## CG8113 Uncharacterized protein, isoform G, Drosophila melanogaster

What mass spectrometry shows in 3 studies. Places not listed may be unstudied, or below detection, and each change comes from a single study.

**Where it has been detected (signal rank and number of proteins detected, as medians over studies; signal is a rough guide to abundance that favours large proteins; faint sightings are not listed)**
- testis; no. 1200 of 5700 (1 study)
- prepupa; no. 4000 of 6900 (1 study)

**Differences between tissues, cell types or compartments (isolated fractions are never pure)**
- jump muscle vs flight muscle [Drosophila melanogaster]: 1.4-fold higher (n=2)